Title: ACSS2, Acetyl-coenzyme A synthetase, cytoplasmic, Homo sapiens (entries 1 to 236 of 709)

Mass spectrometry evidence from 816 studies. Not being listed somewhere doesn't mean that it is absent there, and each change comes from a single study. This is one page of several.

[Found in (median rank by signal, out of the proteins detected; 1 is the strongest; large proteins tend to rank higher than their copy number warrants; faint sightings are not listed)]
• intestinal epithelial cell monolayers: rank 210 of 5500 (1 study)
• brown adipocytes: rank 180 of 3100 (1 study)
• cultured adipocytes: rank 280 of 6000 (1 study)
• MUTZ-3 cells: rank 240 of 4200 (1 study)
• intestinal organoid monolayers (Homo sapiens with microbial community): rank 420 of 6300 (1 study)
• adipocytes: rank 370 of 3700 (2 studies, 110 to 630)
• cervical squamous cell carcinoma cells: rank 620 of 6300 (1 study)
• BT-474 cells: rank 620 of 5800 (4 studies, 180 to 2100)
• OPM-2 cells: rank 760 of 8100 (1 study)
• SW1463 cells: rank 800 of 8600 (1 study)
• liver microtissues: rank 330 of 1300 (1 study)
• BxPC-3 cells: rank 540 of 3400 (2 studies)
• SCC13 cells: rank 620 of 4400 (1 study)
• HepaRG cells: rank 440 of 2200 (3 studies, 410 to 480)
• choroid plexus organoids: rank 740 of 6300 (1 study)
• liver spheroids: rank 580 of 3700 (2 studies, 510 to 660)
• N/TERT keratinocytes: rank 710 of 4700 (1 study)
• hepatocyte spheroids: rank 620 of 3200 (3 studies, 360 to 620)
• enteroids: rank 870 of 6300 (1 study)
• LP-1 cells: rank 1000 of 8100 (1 study)
• PC-3 and PC-3M cells: rank 600 of 2600 (1 study)
• primary hepatocytes: rank 860 of 4900 (3 studies, 690 to 1100)
• SCaBER cells: rank 940 of 5400 (1 study)
• subcutaneous adipose tissue: rank 740 of 3100 (4 studies, 380 to 1500)
• NCI-H2030 cells: rank 1000 of 5600 (2 studies, 910 to 1100)
• jejunal enteroids: rank 1100 of 6700 (1 study)
• hepatocytes: rank 820 of 3500 (7 studies, 520 to 1300)
• OKF6/TERT1 cells: rank 890 of 4100 (1 study)
• colon mucosa: rank 860 of 3700 (4 studies, 710 to 1500)
• colon goblet cells: rank 1200 of 6800 (1 study)
• HBEC3-KT cells: rank 1000 of 4600 (1 study)
• colon organoids: rank 870 of 3300 (3 studies, 630 to 970)
• liver: rank 1000 of 4700 (20 studies, middle half 720 to 1200)
• GP2d cells: rank 1200 of 6200 (1 study)
• midbrain organoids: rank 1200 of 6300 (1 study)
• ABC-1 cells: rank 900 of 3300 (1 study)
• Mast97 cells: rank 1500 of 8700 (1 study)
• thoracic aorta: rank 1300 of 6800 (1 study)
• MDA-MB-468 cells: rank 1200 of 5600 (5 studies, 590 to 1400)
• bone marrow plasma cells: rank 1300 of 5900 (1 study)
• colon: rank 1100 of 4400 (6 studies, 600 to 1500)
• jejunal mucosa: rank 1400 of 6400 (1 study)
• visceral adipose tissue: rank 830 of 2300 (3 studies, 680 to 950)
• esophagus: rank 1300 of 5800 (3 studies, 1200 to 3600)
• metastatic pancreatic ductal adenocarcinoma tumor: rank 1500 of 7000 (1 study)
• colorectal cancer organoids: rank 1200 of 4600 (4 studies, 610 to 1500)
• kidney: rank 1300 of 5400 (2 studies, 1100 to 1500)
• A549-hACE2 cells: rank 1500 of 6700 (1 study)
• SW480 and SW620 cells: rank 1100 of 3700 (1 study)
• iPSC-derived microglia: rank 1500 of 6500 (3 studies, 680 to 1600)
• COR-L24 cells: rank 1800 of 8500 (1 study)
• liver metastasis: rank 1600 of 7000 (1 study)
• AsPC-1 cells: rank 1400 of 5300 (2 studies, 790 to 2100)
• OVSAHO cells: rank 1400 of 5000 (1 study)
• glioma stem cells: rank 1700 of 7000 (3 studies, 1300 to 2000)
• LX-2 cells: rank 1700 of 7300 (2 studies, 1600 to 1900)
• prostate cancer cells: rank 2000 of 9600 (1 study)
• MNT-1 cells: rank 1500 of 5800 (2 studies, 1200 to 1900)
• trophoblast stem cells: rank 1500 of 5200 (2 studies, 1300 to 1600)
• A549-hACE2 cells (Homo sapiens with Severe acute respiratory syndrome coronavirus 2): rank 1700 of 6700 (1 study)
• placenta barrier model: rank 1700 of 7000 (1 study)
• melanoma: rank 1800 of 7300 (3 studies, 1300 to 2300)
• jejunal enterocytes: rank 1600 of 6200 (1 study)
• SK-N-BE(2) cells: rank 1800 of 7600 (1 study)
• trophectoderm-like cells: rank 1900 of 8600 (1 study)
• D283 Med cells: rank 2000 of 9600 (1 study)
• KCNR cells: rank 1900 of 8700 (1 study)
• dermal microvascular endothelial cells: rank 1700 of 6700 (2 studies, 1400 to 2000)
• soleus muscle: rank 1300 of 3600 (1 study)
• mature monocyte-derived dendritic cells (Homo sapiens with human herpesvirus 1): rank 1300 of 3800 (1 study)
• SK-BR-3 cells: rank 1600 of 5600 (3 studies, 790 to 2600)
• HGEK-16 gingival keratinocytes (Homo sapiens with Aggregatibacter actinomycetemcomitans): rank 1200 of 3300 (1 study)
• iPSC-derived cortical neurons: rank 1600 of 5500 (2 studies, 1400 to 1700)
• low-grade serous ovarian cancer cells: rank 1200 of 3400 (1 study)
• kidney tubular epithelial cells: rank 2100 of 9200 (1 study)
• tear fluid: rank 1200 of 3000 (5 studies, 1100 to 1700)
• MCF10A cells: rank 1600 of 5600 (9 studies, middle half 1100 to 2700)
• bronchial epithelial cells: rank 1600 of 5500 (1 study)
• LS1034 cells: rank 1900 of 7900 (1 study)
• T47D cells: rank 1500 of 4800 (7 studies, 920 to 3500)
• SGBS preadipocytes: rank 1100 of 2600 (1 study)
• mature monocyte-derived dendritic cells: rank 1300 of 3800 (1 study)
• limbal epithelial stem cells: rank 1400 of 4100 (1 study)
• keratinocytes: rank 1400 of 4000 (5 studies, 730 to 2000)
• MRC-5 cells (Homo sapiens with Simian adenovirus Y25 with Severe acute respiratory syndrome coronavirus 2): rank 1700 of 5900 (1 study)
• pancreatic duct-like organoids: rank 1600 of 5200 (2 studies)
• bile: rank 1000 of 2000 (2 studies, 970 to 1000)
• monocyte-derived mature dendritic cells (Homo sapiens with Human alphaherpesvirus 1): rank 1400 of 3900 (1 study)
• GAMG cells: rank 1900 of 7000 (2 studies, 1200 to 2500)
• lung: rank 1600 of 5300 (6 studies, 750 to 2000)
• alveolar type 2 epithelial cells: rank 1200 of 2600 (1 study)
• monocyte-derived mature dendritic cells: rank 1400 of 3900 (1 study)
• heart left ventricle: rank 1700 of 5500 (3 studies, 1400 to 1900)
• LS180 cells: rank 2400 of 11000 (1 study)
• bronchial epithelial cells (Homo sapiens with Severe acute respiratory syndrome coronavirus 2): rank 1700 of 5400 (1 study)
• HGEK-16 gingival keratinocytes (Homo sapiens with Aggregatibacter aphrophilus): rank 1300 of 3300 (1 study)
• left ventricle: rank 1600 of 5000 (5 studies, 1500 to 2600)
• cardiac organoids: rank 1700 of 5200 (2 studies, 810 to 2500)
• patient-derived tumoroids: rank 1900 of 6600 (1 study)
• ascending colon: rank 1100 of 2300 (1 study)
• Caco-2 cells: rank 1600 of 4900 (6 studies, 960 to 2100)
• mature monocyte-derived dendritic cells (Homo sapiens with human herpesvirus 2): rank 1400 of 3800 (1 study)
• cholangiocytes: rank 2000 of 7500 (1 study)
• Huh7 cells: rank 2100 of 7900 (6 studies, 1000 to 3600)
• transplanted colon organoids: rank 1600 of 4700 (1 study)
• KGN cells: rank 1600 of 4600 (2 studies, 1400 to 1800)
• HGEK-16 gingival keratinocytes: rank 1300 of 3100 (1 study)
• mammary epithelial and breast cancer cell lines: rank 1600 of 4300 (1 study)
• left atrium: rank 1700 of 5300 (1 study)
• breast: rank 1800 of 5900 (3 studies, 910 to 1900)
• retinal pigment epithelium: rank 2000 of 7100 (1 study)
• monocyte-derived mature dendritic cells (Homo sapiens with Human alphaherpesvirus 2): rank 1500 of 3900 (1 study)
• HepAD38 cells: rank 1600 of 4400 (1 study)
• ileum: rank 1500 of 3500 (1 study)
• Caco-2 cells (Homo sapiens with Severe acute respiratory syndrome coronavirus 2): rank 1800 of 5100 (4 studies, 1400 to 3400)
• SNU-C5 cells (Homo sapiens with Escherichia coli): rank 2400 of 9100 (1 study)
• organotypic epidermis: rank 2000 of 6700 (1 study)
• MAST109 cells: rank 2300 of 8700 (1 study)
• Ishikawa cells: rank 2100 of 6800 (1 study)
• BT-549 cells: rank 2100 of 7000 (3 studies, 1500 to 2900)
• MDA-MB-231-LM2 cells: rank 1900 of 5600 (1 study)
• skeletal muscle: rank 1400 of 3000 (9 studies, middle half 1200 to 1800)
• double-positive cells: rank 1900 of 5800 (1 study)
• Panc 10.05 cells: rank 1900 of 5500 (1 study)
• liver sinusoidal endothelial cells: rank 2100 of 6800 (1 study)
• PC-3 cells: rank 2000 of 6400 (9 studies, middle half 1800 to 2500)
• right atrium: rank 1900 of 5200 (2 studies, 1800 to 1900)
• HGEK-16 gingival keratinocytes (Homo sapiens with Aggregatibacter aphrophilus with Aggregatibacter actinomycetemcomitans): rank 1500 of 3300 (1 study)
• monocytes (Homo sapiens with Zika virus): rank 1400 of 2800 (1 study)
• platelets: rank 1500 of 3500 (4 studies, 890 to 1900)
• adrenal gland: rank 2000 of 6300 (3 studies, 1800 to 3000)
• MOLM-13 cells: rank 2300 of 7600 (2 studies, 1500 to 3100)
• Tig120 fibroblasts: rank 1500 of 3500 (1 study)
• SNU-C5 cells: rank 2300 of 8000 (1 study)
• lentoid bodies: rank 2500 of 8700 (1 study)
• VCaP cells: rank 2100 of 6300 (2 studies, 1700 to 2400)
• bronchial epithelial cells (Homo sapiens with Severe acute respiratory syndrome-related coronavirus): rank 1900 of 5400 (1 study)
• colorectal tumor: rank 1700 of 4000 (5 studies, 1300 to 2900)
• K029A cells: rank 2200 of 6600 (1 study)
• induced neurons: rank 2000 of 5900 (5 studies, 1600 to 3700)
• cultured breast cell line: rank 2200 of 6900 (1 study)
• proximal colon: rank 1000 of 1600 (1 study)
• monocytes: rank 1500 of 3400 (2 studies, 1400 to 1700)
• U-87 MG cells: rank 2300 of 7400 (3 studies, 270 to 3200)
• stem cell-derived cardiomyocyte aggregates: rank 1700 of 4000 (1 study)
• Huh7 cells (Homo sapiens with SARS coronavirus): rank 2200 of 6500 (1 study)
• 3D bone model: rank 1600 of 3300 (1 study)
• Calu-3 cells (Homo sapiens with Severe acute respiratory syndrome coronavirus 2): rank 2300 of 7400 (4 studies, 500 to 2500)
• neurons: rank 2100 of 5800 (1 study)
• BT-20 cells: rank 2100 of 6000 (2 studies, 1800 to 2400)
• gastric cancer cell lines: rank 2400 of 7500 (1 study)
• MRC-5 cells: rank 1900 of 4700 (2 studies, 1700 to 2100)
• cortical organoids: rank 1900 of 4900 (4 studies, 1900 to 2100)
• telencephalic organoids: rank 2100 of 5900 (1 study)
• SaOS-2 cells: rank 2000 of 5400 (2 studies, 1700 to 2400)
• iPSC-derived astrocytes (Homo sapiens with JC polyomavirus): rank 2400 of 7600 (1 study)
• kidney tubulointerstitium: rank 2300 of 6800 (1 study)
• iPSC-derived cardiomyocytes: rank 1900 of 4600 (4 studies, 1400 to 2200)
• valve interstitial cells: rank 2400 of 7600 (1 study)
• HMC3 cells: rank 2500 of 8200 (1 study)
• lung tumor: rank 2300 of 6600 (3 studies, 1900 to 2800)
• iPSC-derived macrophages: rank 2000 of 5300 (3 studies, 1700 to 2200)
• bronchoalveolar lavage fluid: rank 1500 of 2800 (2 studies, 470 to 2500)
• granulosa cells: rank 1800 of 4000 (4 studies, 1400 to 1900)
• KURAMOCHI cells: rank 2000 of 5100 (1 study)
• SW480 cells: rank 2400 of 6900 (7 studies, 1800 to 3100)
• luminal progenitor cells: rank 2200 of 5800 (1 study)
• prostate cancer organoids: rank 2400 of 7100 (1 study)
• LNCaP AI cells: rank 2300 of 6700 (1 study)
• interventricular septum: rank 2100 of 5400 (1 study)
• UPMM2 cells: rank 1600 of 3000 (1 study)
• epidermis of skin equivalent: rank 1700 of 3700 (1 study)
• HepG2 cells: rank 2200 of 6200 (19 studies, middle half 1500 to 2800)
• heart: rank 1900 of 4200 (3 studies, 1600 to 2900)
• coronary artery smooth muscle cells: rank 1700 of 3600 (2 studies, 1600 to 1900)
• right ventricle myocardium: rank 1500 of 2600 (1 study)
• skin organoid epidermis: rank 2400 of 7100 (1 study)
• cerebral organoids: rank 2300 of 6500 (6 studies, 1700 to 3100)
• A-498 cells: rank 2500 of 7400 (1 study)
• white matter: rank 2100 of 5200 (2 studies, 1900 to 2300)
• C3A cells: rank 1700 of 3400 (1 study)
• SK-HEP-1 cells: rank 1700 of 3600 (1 study)
• iPSC-derived neuronal cells: rank 2500 of 7600 (1 study)
• MDA-MB-231 cells: rank 2100 of 5300 (24 studies, middle half 1500 to 2800)
• LNCaP cells: rank 2300 of 6100 (6 studies, 1700 to 2800)
• SK-MEL-28 cells: rank 3000 of 11000 (1 study)
• Huh7 cells (Homo sapiens with MERS coronavirus): rank 2400 of 6900 (1 study)
• HCC1937 cells: rank 1900 of 4100 (1 study)
• SU-DIPGXIII cells: rank 1500 of 2600 (1 study)
• SW1990 cells: rank 2500 of 7000 (1 study)
• glioblastoma stem cells: rank 1700 of 3400 (1 study)
• CD4+ CAR-T cells: rank 2100 of 5100 (1 study)
• pancreatic stellate cells: rank 1900 of 4200 (1 study)
• PL-21 cells: rank 2300 of 5700 (1 study)
• iPSC-derived neurons: rank 2500 of 6900 (5 studies, 1900 to 4100)
• endothelial colony forming cells: rank 2700 of 8300 (1 study)
• articular chondrocytes: rank 2500 of 7200 (1 study)
• brain microvascular endothelial cells: rank 2100 of 4900 (5 studies, 1900 to 4300)
• ML-2 cells: rank 2300 of 5800 (1 study)
• OV81.2 cells: rank 2600 of 7200 (1 study)
• KM12L4a cells: rank 2300 of 5600 (1 study)
• DLD-1 cells: rank 2300 of 5600 (6 studies, 1300 to 4600)
• pancreas: rank 2400 of 6200 (3 studies, 2400 to 2900)
• skin fibroblasts: rank 2200 of 5100 (4 studies, 1100 to 2800)
• microglia: rank 2600 of 7200 (1 study)
• ARPE-19 cells: rank 2500 of 6600 (2 studies, 2200 to 2800)
• K562 cells: rank 2400 of 6200 (19 studies, middle half 1900 to 2900)
• CaOV3 cells: rank 2200 of 5000 (1 study)
• A375 cells: rank 2400 of 6100 (9 studies, middle half 1900 to 2900)
• synovial membrane: rank 2600 of 7000 (1 study)
• osteoblasts: rank 2600 of 7100 (1 study)
• iPSC-derived dopaminergic neurons: rank 2900 of 8800 (1 study)
• left ventricle myocardium: rank 1600 of 2700 (2 studies, 1500 to 1800)
• H460 cells: rank 2500 of 6500 (1 study)
• skeletal muscle fibers: rank 1700 of 2800 (2 studies, 1400 to 2000)
• HPAF-II cells: rank 2200 of 4900 (1 study)
• iPSC-derived neural cells: rank 2900 of 8300 (1 study)
• dermal fibroblasts: rank 2400 of 5800 (5 studies, 1300 to 3500)
• left atrial appendage: rank 1500 of 2200 (1 study)
• TEX cells: rank 2600 of 6800 (1 study)
• Calu-3 cells: rank 2700 of 7400 (2 studies, 2700 to 2800)
• kidney cortex: rank 2200 of 4600 (2 studies, 2100 to 2200)
• cancer-associated fibroblasts: rank 2600 of 6700 (2 studies, 2000 to 3200)
• 92-1 cells: rank 1700 of 2900 (1 study)
• Huh7 cells (Homo sapiens with Severe acute respiratory syndrome coronavirus 2): rank 2800 of 7600 (1 study)
• intermediate monocytes: rank 2100 of 4100 (1 study)
• CHME3 cells: rank 2000 of 3800 (1 study)
• HPAC cells: rank 2500 of 6100 (1 study)
• A431 cells: rank 2600 of 6200 (4 studies, 1600 to 4700)
• iPSC-derived midbrain dopaminergic neurons: rank 2700 of 6800 (2 studies, 2600 to 2800)
• SiHa cells (Homo sapiens with Human papillomavirus type 16): rank 2000 of 3900 (1 study)
• fibroblasts (Homo sapiens with human cytomegalovirus): rank 2700 of 6600 (1 study)
• nasal epithelium ALI culture: rank 2100 of 4300 (1 study)
• PSN1 cells: rank 3100 of 8900 (1 study)
• H1299 cells: rank 2800 of 7300 (3 studies, 2200 to 4000)
• QH cells: rank 2000 of 3500 (1 study)